== SAOUHSC_00951, Putative phosphoesterase SAOUHSC_00951 in Staphylococcus aureus [Q2FZP9] ==

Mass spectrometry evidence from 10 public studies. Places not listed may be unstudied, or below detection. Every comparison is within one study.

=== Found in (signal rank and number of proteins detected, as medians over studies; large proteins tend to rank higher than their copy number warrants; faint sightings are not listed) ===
- cultured cells  #200 of 1400 (9 studies, middle half 130 to 380)

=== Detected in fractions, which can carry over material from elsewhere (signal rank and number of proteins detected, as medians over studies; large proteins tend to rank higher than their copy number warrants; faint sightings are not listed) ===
- cultured cells, culture medium  #170 of 590 (1 study)

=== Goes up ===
- ciprofloxacin-resistant Staphylococcus aureus (strain NCTC 8325 background) | A549 cell infection environment vs TSB medium | 3.3× (n=3)
- Staphylococcus aureus USA300 JE2 strains grown in Mueller-Hinton broth | monensin-resistant mutant 4 vs susceptible parent strain | 1.4× (n=2)